FANCL (E3 ubiquitin-protein ligase FANCL), Homo sapiens

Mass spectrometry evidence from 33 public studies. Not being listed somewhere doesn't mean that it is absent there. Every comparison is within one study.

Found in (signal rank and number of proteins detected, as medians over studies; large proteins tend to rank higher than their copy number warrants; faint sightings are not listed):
H460 cells; #1100 of 6500 (1 study)
prostate cancer cells; #2100 of 9600 (1 study)
MIA PaCa-2 cells; #4300 of 8600 (1 study)
foreskin fibroblasts; #4700 of 9000 (1 study)
LM2 cells; #4300 of 7400 (1 study)
K562 cells; #4500 of 7900 (2 studies, 3500 to 5600)
blastocyst; #4000 of 5800 (1 study)
HCT116 cells; #5000 of 7700 (2 studies, 4300 to 5700)
CD4+ T cells; #5100 of 7700 (1 study)
SW1463 cells; #5800 of 8600 (1 study)
1321N1 cells; #7300 of 11000 (1 study)

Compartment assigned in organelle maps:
high-density nucleosol, including ribosome; MCF7 cells
cytosol; HEK293 cells

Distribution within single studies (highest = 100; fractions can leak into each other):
LCC2 cells 100, HCC1954 cells 87, MCF7 cells 86, HCC70 cells 84, down to HCC1187 cells 55
SUM149PT cells 100, MCF7 cells 76, MDA-MB-157 cells 75, HCC38 cells 59, down to HCC1419 cells 33
HCC2157 cells 100, MDA-MB-453 cells 60, HCC1599 cells 58, BT-549 cells 58, down to SUM185PE cells 46
foreskin fibroblasts 100, embryoid bodies 27, embryonic stem cells 10
RPMI-8402 cells 100, MOLT-16 cells 75, HPB-ALL cells 74, CCRF-CEM cells 72, down to MN-60 cells 29

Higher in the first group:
embryoid bodies differentiated from human H9 embryonic stem cells vs human H9 embryonic stem cells; embryoid body differentiation vs undifferentiated stem cells: 2.6× (n=3)
patient-derived GNS166 glioma stem cells cultured as adherent neural stem cell cultures; 5 µM FRB44 vs untreated: 2× (n=4)
human IMR90 lung fibroblasts; 8 uM Bortezomib (4 h) vs untreated, proliferative cells: 1.7× (n=4)
H9 human embryonic stem cells differentiating into induced neurons by NGN2 induction; day 4 vs day 0 of neuronal differentiation: 1.5× (n=2)

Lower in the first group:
human A375 melanoma cells; vemurafenib (24 h) vs untreated: quantified only in untreated (n=3)
human A375 melanoma cells; riboflavin-deficient vs 1 µM riboflavin medium, 144 h: 1.6× (n=5)
human A431 epidermoid carcinoma cells; gefitinib (48 h) vs untreated, both with control siRNA: 1.5× (n=3)
human A431 epidermoid carcinoma cells; gefitinib (48 h) vs untreated, both with BCL6 siRNA: 1.3× (n=3)
human HCT-116 colon cancer cells; CB039 (24 h) vs DMSO: 1.8× (n=4)
human HT29 colorectal cancer cells; PHD2 and GSTP1 double knockout vs control: 1.6× (n=3)
proliferative early-passage human IMR90 lung fibroblasts; Inflachromene (5 days) vs untreated: quantified only in untreated (n=3)
human hiPSC-derived Ngn2-induced neurons vs human hiPSCs; Ngn2-induced neurons (18 days) vs hiPSCs: 7.4× (n=2)
human iPSC-derived cells carrying doxycycline-inducible NGN2, cultured feeder-free; day 7 of neuronal induction vs undifferentiated iPSCs: quantified only in iPSC (n=3)
human iPSC-derived cells carrying doxycycline-inducible NGN2, cultured feeder-free; day 14 of neuronal induction vs undifferentiated iPSCs: quantified only in iPSC (n=3)
human iPSC-derived cardiomyocytes; day 60 vs day 5 of maturation, cTnC D65A mutant: quantified only in D65A day 5 (n=3)
human iPSC-derived endothelial cells vs human induced pluripotent stem cells; iPSC-derived endothelial cells (day 21) vs undifferentiated iPSCs: quantified only in iPSC (n=3)
human PANC-1 pancreatic cancer cells; RMC-7977 (168 h) vs DMSO: 2× (n=3)
human PSN1 pancreatic cancer cells; JNJ-64619178 plus indisulam (96 h) vs DMSO: 3.1× (n=8)
human SH-SY5Y neuroblastoma cells; differentiation for 10 days vs undifferentiated, wild type: quantified only in WT undifferentiated (n=3)

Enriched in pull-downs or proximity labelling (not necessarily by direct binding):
immunoprecipitates from iPSC-derived human neural stem cells (day 15); PRPF6 pull-down vs no-antibody control: quantified only in PRPF6 IP (n=4)
streptavidin pull-downs from human cells with doxycycline-induced NRAS Q61R expression after 14 days of senescence induction; 673A-Ald probe pull-down vs DMSO no-probe control: quantified only in 673A-Ald probe (n=4)
streptavidin pull-downs of biotinylated proteins from human RKO cells expressing TurboID-TRIM52 vs streptavidin pull-downs of biotinylated proteins from human RKO cells expressing TurboID-EGFP; TurboID-TRIM52 pull-down vs TurboID-EGFP pull-down, both with epoxomicin: 2.7× (n=3)

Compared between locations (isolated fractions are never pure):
Homo sapiens; foreskin fibroblasts vs H9 embryonic stem cells: 9.6× higher (n=3)